**Proteins co-immunoprecipitated with CXXC1 from human multiple myeloma cells, compared with an IgG control (rows 1–176 of 353)**

CXXC1, also called CFP1, is a core subunit of the SET1/COMPASS complex, which places the H3K4me3 mark at active promoters. Its CXXC zinc finger binds unmethylated CpG DNA. In myeloma cells it is proposed to cooperate with the lineage transcription factors IRF4 and IKZF3. Here CXXC1 was immunoprecipitated from myeloma cell lysate and the co-purifying proteins were compared with a non-specific IgG pull-down.

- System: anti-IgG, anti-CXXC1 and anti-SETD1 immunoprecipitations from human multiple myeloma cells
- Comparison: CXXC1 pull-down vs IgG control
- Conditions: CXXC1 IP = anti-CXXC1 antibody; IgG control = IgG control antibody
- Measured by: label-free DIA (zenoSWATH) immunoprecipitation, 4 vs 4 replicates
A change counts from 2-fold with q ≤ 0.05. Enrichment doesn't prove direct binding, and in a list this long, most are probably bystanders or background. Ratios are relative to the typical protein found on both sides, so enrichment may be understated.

Of 1380 proteins compared, 353 were enriched.

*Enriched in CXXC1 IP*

| Gene | Protein name | Fold change | Same direction in | q |
| --- | --- | --- | --- | --- |
| DPY30 | Protein dpy-30 homolog | 48-fold | 4/4 | 6e-05 |
| CSTF2 | Cleavage stimulation factor subunit 2 | 25-fold | 4/4 | 0.0006 |
| POM121C | Nuclear envelope pore membrane protein POM 121C | 24-fold | 4/4 | 0.0007 |
| NUP62 | Nuclear pore glycoprotein p62 | 23-fold | 4/4 | 0.002 |
| PPHLN1 | Periphilin-1 | 20-fold | 4/4 | 0.0007 |
| CSTF1 | Cleavage stimulation factor subunit 1 | 18-fold | 4/4 | 0.001 |
| HDAC1 | Histone deacetylase 1 | 17-fold | 4/4 | 0.0003 |
| CXXC1 | CXXC-type zinc finger protein 1 | 13-fold | 4/4 | 0.0003 |
| NOLC1 | Nucleolar and coiled-body phosphoprotein 1 | 13-fold | 4/4 | 0.005 |
| NUP153 | Nuclear pore complex protein Nup153 | 12-fold | 4/4 | 0.0005 |
| PGAM5 | Serine/threonine-protein phosphatase PGAM5, mitochondrial | 11-fold | 4/4 | 0.0002 |
| EP300 | Histone acetyltransferase p300 | 10-fold | 4/4 | 0.02 |
| WDR33 | pre-mRNA 3' end processing protein WDR33 | 10-fold | 4/4 | 0.001 |
| CPSF4 | Cleavage and polyadenylation specificity factor subunit 4 | 9.9-fold | 4/4 | 0.001 |
| SUN1 | SUN domain-containing protein 1 | 9.7-fold | 4/4 | 0.002 |
| CSTF2T | Cleavage stimulation factor subunit 2 tau variant | 9.3-fold | 4/4 | 0.01 |
| SRRM2 | Serine/arginine repetitive matrix protein 2 | 9.1-fold | 4/4 | 0.0005 |
| RBBP7 | Histone-binding protein RBBP7 | 8.9-fold | 4/4 | 0.001 |
| NEK9 | Serine/threonine-protein kinase Nek9 | 8.6-fold | 4/4 | 0.009 |
| CPSF3 | Cleavage and polyadenylation specificity factor subunit 3 | 8.5-fold | 4/4 | 0.001 |
| FIP1L1 | Pre-mRNA 3'-end-processing factor FIP1 | 8.4-fold | 4/4 | 0.001 |
| NUP214 | Nuclear pore complex protein Nup214 | 7.9-fold | 4/4 | 0.005 |
| TPX2 | Targeting protein for Xklp2 | 7.5-fold | 4/4 | 0.002 |
| SYNE3 | Nesprin-3 | 7.2-fold | 4/4 | 0.004 |
| SMARCC1 | SWI/SNF complex subunit SMARCC1 | 6.8-fold | 4/4 | 0.008 |
| RANBP9 | Ran-binding protein 9 | 6.8-fold | 4/4 | 0.009 |
| SS18 | Protein SSXT | 6.6-fold | 4/4 | 0.02 |
| BCLAF1 | Bcl-2-associated transcription factor 1 | 6.6-fold | 4/4 | 0.0007 |
| CPSF1 | Cleavage and polyadenylation specificity factor subunit 1 | 6.4-fold | 4/4 | 0.003 |
| SIN3A | Paired amphipathic helix protein Sin3a | 6.3-fold | 4/4 | 0.04 |
| ARID4B | AT-rich interactive domain-containing protein 4B | 6.3-fold | 4/4 | 0.02 |
| NUP43 | Nucleoporin Nup43 | 6.2-fold | 4/4 | 0.01 |
| MKI67 | Proliferation marker protein Ki-67 | 6-fold | 4/4 | 0.01 |
| NUP133 | Nuclear pore complex protein Nup133 | 6-fold | 4/4 | 0.002 |
| RPL6 | Large ribosomal subunit protein eL6 | 5.9-fold | 4/4 | 0.0005 |
| GAR1 | H/ACA ribonucleoprotein complex subunit 1 | 5.9-fold | 4/4 | 0.0007 |
| ACTL6A | Actin-like protein 6A | 5.8-fold | 4/4 | 0.01 |
| PYCR2 | Pyrroline-5-carboxylate reductase 2 | 5.7-fold | 4/4 | 0.04 |
| RNPS1 | RNA-binding protein with serine-rich domain 1 | 5.5-fold | 4/4 | 0.01 |
| RPL7 | Large ribosomal subunit protein uL30 | 5.2-fold | 4/4 | 0.0007 |
| CSTF3 | Cleavage stimulation factor subunit 3 | 5.2-fold | 4/4 | 0.05 |
| SLU7 | Pre-mRNA-splicing factor SLU7 | 5.2-fold | 4/4 | 0.04 |
| TAF1 | Transcription initiation factor TFIID subunit 1 | 5.1-fold | 4/4 | 0.01 |
| SMARCA4 | SWI/SNF-related matrix-associated actin-dependent regulator of chromatin subfamily A member 4 | 5.1-fold | 4/4 | 0.02 |
| SEC24B | Protein transport protein Sec24B | 5-fold | 4/4 | 0.009 |
| MRPS34 | Small ribosomal subunit protein mS34 | 5-fold | 4/4 | 0.01 |
| SYMPK | Symplekin | 5-fold | 4/4 | 0.01 |
| RPL4 | Large ribosomal subunit protein uL4 | 5-fold | 4/4 | 0.002 |
| RUVBL1 | RuvB-like 1 | 4.9-fold | 4/4 | 0.009 |
| PPAN | Suppressor of SWI4 1 homolog | 4.9-fold | 4/4 | 0.004 |
| ENY2 | Transcription and mRNA export factor ENY2 | 4.9-fold | 4/4 | 0.01 |
| CPSF2 | Cleavage and polyadenylation specificity factor subunit 2 | 4.8-fold | 4/4 | 0.01 |
| SEC13 | Protein SEC13 homolog | 4.8-fold | 4/4 | 0.004 |
| NUP35 | Nucleoporin NUP35 | 4.8-fold | 4/4 | 0.03 |
| RUVBL2 | RuvB-like 2 | 4.8-fold | 4/4 | 0.01 |
| NUP107 | Nuclear pore complex protein Nup107 | 4.8-fold | 4/4 | 0.004 |
| BRIX1 | Ribosome biogenesis protein BRX1 homolog | 4.8-fold | 4/4 | 0.002 |
| RBBP4 | Histone-binding protein RBBP4 | 4.7-fold | 4/4 | 0.01 |
| SMARCE1 | SWI/SNF-related matrix-associated actin-dependent regulator of chromatin subfamily E member 1 | 4.7-fold | 4/4 | 0.02 |
| THRAP3 | Thyroid hormone receptor-associated protein 3 | 4.6-fold | 4/4 | 0.002 |
| MED10 | Mediator of RNA polymerase II transcription subunit 10 | 4.6-fold | 4/4 | 0.02 |
| NHP2 | H/ACA ribonucleoprotein complex subunit 2 | 4.6-fold | 4/4 | 0.006 |
| SRSF6 | Serine/arginine-rich splicing factor 6 | 4.6-fold | 4/4 | 0.001 |
| RING1 | E3 ubiquitin-protein ligase RING1 | 4.5-fold | 4/4 | 0.02 |
| SMARCD2 | SWI/SNF-related matrix-associated actin-dependent regulator of chromatin subfamily D member 2 | 4.5-fold | 4/4 | 0.02 |
| MRPL18 | Large ribosomal subunit protein uL18m | 4.5-fold | 4/4 | 0.01 |
| TRIOBP | TRIO and F-actin-binding protein | 4.4-fold | 4/4 | 0.01 |
| TRMT61B | tRNA (adenine(58)-N(1))-methyltransferase, mitochondrial | 4.4-fold | 4/4 | 0.02 |
| NUP93 | Nuclear pore complex protein Nup93 | 4.4-fold | 4/4 | 0.005 |
| POM121 | Nuclear envelope pore membrane protein POM 121 | 4.4-fold | 4/4 | 0.02 |
| NCBP1 | Nuclear cap-binding protein subunit 1 | 4.4-fold | 4/4 | 0.007 |
| MYL6 | Myosin light polypeptide 6 | 4.4-fold | 4/4 | 0.006 |
| ARMC8 | Armadillo repeat-containing protein 8 | 4.3-fold | 4/4 | 0.04 |
| ARHGEF6 | Rho guanine nucleotide exchange factor 6 | 4.3-fold | 4/4 | 0.02 |
| TAF15 | TATA-binding protein-associated factor 2N | 4.3-fold | 4/4 | 0.01 |
| ISY1 | Pre-mRNA-splicing factor ISY1 homolog | 4.3-fold | 4/4 | 0.04 |
| G3BP1 | Ras GTPase-activating protein-binding protein 1 | 4.2-fold | 4/4 | 0.005 |
| TRIM56 | E3 ubiquitin-protein ligase TRIM56 | 4.2-fold | 4/4 | 0.01 |
| RPL36 | Large ribosomal subunit protein eL36 | 4.2-fold | 4/4 | 0.01 |
| TAF5 | Transcription initiation factor TFIID subunit 5 | 4.1-fold | 4/4 | 0.02 |
| NOP56 | Nucleolar protein 56 | 4.1-fold | 4/4 | 0.004 |
| RPL14 | Large ribosomal subunit protein eL14 | 4.1-fold | 4/4 | 0.002 |
| NOP10 | H/ACA ribonucleoprotein complex subunit 3 | 4.1-fold | 4/4 | 0.009 |
| RNF2 | E3 ubiquitin-protein ligase RING2 | 4.1-fold | 4/4 | 0.05 |
| MRPS26 | Small ribosomal subunit protein mS26 | 4-fold | 4/4 | 0.009 |
| OGDH | 2-oxoglutarate dehydrogenase complex component E1 | 4-fold | 4/4 | 0.001 |
| KPNB1 | Importin subunit beta-1 | 4-fold | 4/4 | 0.003 |
| ERH | Enhancer of rudimentary homolog | 3.9-fold | 4/4 | 0.003 |

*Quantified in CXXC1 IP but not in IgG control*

| Gene | Name | Replicates detected |
| --- | --- | --- |
| SAP30 | Histone deacetylase complex subunit SAP30 | 4/4 |
| RUNX3 | Runt-related transcription factor 3 | 4/4 |
| SAP30L | Histone deacetylase complex subunit SAP30L | 4/4 |
| ING2 | Inhibitor of growth protein 2 | 4/4 |
| YPEL5 | Protein yippee-like 5 | 4/4 |
| BCL2L13 | Bcl-2-like protein 13 | 4/4 |
| CNOT3 | CCR4-NOT transcription complex subunit 3 | 4/4 |
| LARP1 | La-related protein 1 | 4/4 |
| CIC | Protein capicua homolog | 4/4 |
| TNRC6A | Trinucleotide repeat-containing gene 6A protein | 4/4 |
| ARL6IP6 | ADP-ribosylation factor-like protein 6-interacting protein 6 | 4/4 |
| CBX4 | E3 SUMO-protein ligase CBX4 | 4/4 |
| NUFIP2 | FMR1-interacting protein NUFIP2 | 4/4 |
| SINHCAF | SIN3-HDAC complex-associated factor | 4/4 |
| ZNF692 | Zinc finger protein 692 | 4/4 |
| GMNN | Geminin | 4/4 |
| GLE1 | mRNA export factor GLE1 | 4/4 |
| CENPB | Major centromere autoantigen B | 4/4 |
| ATXN1L | Ataxin-1-like | 4/4 |
| NFRKB | Nuclear factor related to kappa-B-binding protein | 4/4 |
| INO80E | INO80 complex subunit E | 4/4 |
| INO80D | INO80 complex subunit D | 4/4 |
| TMEM209 | Transmembrane protein 209 | 4/4 |
| TCF3 | Transcription factor E2-alpha | 4/4 |
| CNOT9 | CCR4-NOT transcription complex subunit 9 | 4/4 |
| NRM | Nurim | 4/4 |
| AMBRA1 | Activating molecule in BECN1-regulated autophagy protein 1 | 4/4 |
| EBNA1BP2 | Probable rRNA-processing protein EBP2 | 4/4 |
| ZNF319 | Zinc finger protein 319 | 4/4 |
| CDT1 | DNA replication factor Cdt1 | 4/4 |
| ZNF462 | Zinc finger protein 462 | 4/4 |
| BCL9L | B-cell CLL/lymphoma 9-like protein | 4/4 |
| MED8 | Mediator of RNA polymerase II transcription subunit 8 | 4/4 |
| DPF3 | Zinc finger protein DPF3 | 4/4 |
| CALCOCO2 | Calcium-binding and coiled-coil domain-containing protein 2 | 4/4 |
| SCMH1 | Polycomb protein SCMH1 | 4/4 |
| MED1 | Mediator of RNA polymerase II transcription subunit 1 | 4/4 |
| RBM7 | RNA-binding protein 7 | 4/4 |
| YY1 | Transcriptional repressor protein YY1 | 4/4 |
| CRTC2 | CREB-regulated transcription coactivator 2 | 4/4 |
| MAGEA1 | Melanoma-associated antigen 1 | 4/4 |
| ANAPC1 | Anaphase-promoting complex subunit 1 | 4/4 |
| MAP3K4 | Mitogen-activated protein kinase kinase kinase 4 | 4/4 |
| FYTTD1 | UAP56-interacting factor | 4/4 |
| LSM12 | Protein LSM12 | 4/4 |
| AP2S1 | AP-2 complex subunit sigma | 4/4 |
| ATF7 | Cyclic AMP-dependent transcription factor ATF-7 | 4/4 |
| TSPYL2 | Testis-specific Y-encoded-like protein 2 | 4/4 |
| CBFA2T3 | Protein CBFA2T3 | 4/4 |
| MED14 | Mediator of RNA polymerase II transcription subunit 14 | 4/4 |
| ANKRD17 | Ankyrin repeat domain-containing protein 17 | 4/4 |
| KCTD12 | BTB/POZ domain-containing protein KCTD12 | 4/4 |
| INTS10 | Integrator complex subunit 10 | 4/4 |
| MLLT6 | Protein AF-17 | 4/4 |
| CSF2RB | Cytokine receptor common subunit beta | 4/4 |
| IRS2 | Insulin receptor substrate 2 | 4/4 |
| ELL | RNA polymerase II elongation factor ELL | 4/4 |
| DDB1 | DNA damage-binding protein 1 | 4/4 |
| DNTTIP1 | Deoxynucleotidyltransferase terminal-interacting protein 1 | 4/4 |
| PYGO2 | Pygopus homolog 2 | 4/4 |
| AKAP8 | A-kinase anchor protein 8 | 4/4 |
| DAPK3 | Death-associated protein kinase 3 | 4/4 |
| BRD1 | Bromodomain-containing protein 1 | 4/4 |
| CSNK1D | Casein kinase I isoform delta | 4/4 |
| INTS13 | Integrator complex subunit 13 | 4/4 |
| MYH11 | Myosin-11 | 4/4 |
| MAK16 | Protein MAK16 homolog | 4/4 |
| DDX54 | ATP-dependent RNA helicase DDX54 | 4/4 |
| RBM33 | RNA-binding protein 33 | 4/4 |
| RBM10 | RNA-binding protein 10 | 4/4 |
| CCDC9 | Coiled-coil domain-containing protein 9 | 4/4 |
| MED18 | Mediator of RNA polymerase II transcription subunit 18 | 4/4 |
| SERBP1 | SERPINE1 mRNA-binding protein 1 | 4/4 |
| GAPVD1 | GTPase-activating protein and VPS9 domain-containing protein 1 | 4/4 |
| C3orf38 | Uncharacterized protein C3orf38 | 4/4 |
| SORBS3 | Vinexin | 4/4 |
| TMEM79 | Transmembrane protein 79 | 4/4 |
| CBFA2T2 | Protein CBFA2T2 | 4/4 |
| MED26 | Mediator of RNA polymerase II transcription subunit 26 | 4/4 |
| INTS12 | Integrator complex subunit 12 | 4/4 |
| DHX37 | Probable ATP-dependent RNA helicase DHX37 | 4/4 |
| MED4 | Mediator of RNA polymerase II transcription subunit 4 | 4/4 |
| BBX | HMG box transcription factor BBX | 4/4 |
| ENKD1 | Enkurin domain-containing protein 1 | 4/4 |
| TENT4B | Terminal nucleotidyltransferase 4B | 4/4 |
| TBRG1 | Transforming growth factor beta regulator 1 | 4/4 |
| CREBBP | CREB-binding protein | 4/4 |
| UBXN4 | UBX domain-containing protein 4 | 4/4 |

The bait is strongly enriched, and DPY30, a shared core subunit of the COMPASS methyltransferase complexes, heads the list. Several other machineries co-purify: Sin3–HDAC corepressor components (HDAC1, RBBP7, SAP30, SAP30L, ING2), the pre-mRNA cleavage and polyadenylation machinery (CSTF1, CSTF2, CPSF3, CPSF4, WDR33, FIP1L1) and nuclear pore proteins (NUP62, NUP153, NUP214, POM121C). Co-immunoprecipitation from lysate cannot tell direct partners from indirect ones or from proteins that bind the antibody nonspecifically.